**YPL108W Uncharacterized protein YPL108W, Saccharomyces cerevisiae**

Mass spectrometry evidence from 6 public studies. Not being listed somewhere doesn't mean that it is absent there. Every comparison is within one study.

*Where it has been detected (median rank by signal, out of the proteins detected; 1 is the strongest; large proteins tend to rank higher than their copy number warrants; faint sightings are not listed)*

cultured cells  rank 2100 of 4200 (4 studies, 210 to 3600)

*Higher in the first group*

oleate vs glucose as carbon source [whole cells of Saccharomyces cerevisiae strain BY4741]: 2.5-fold (n=4)

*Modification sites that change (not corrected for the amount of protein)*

S19 phosphorylation (Q02872): nitrogen starvation vs exponential growth, wild type [Saccharomyces cerevisiae wild-type cells grown in synthetic dextrose complete medium]: 4.2-fold higher (n=6)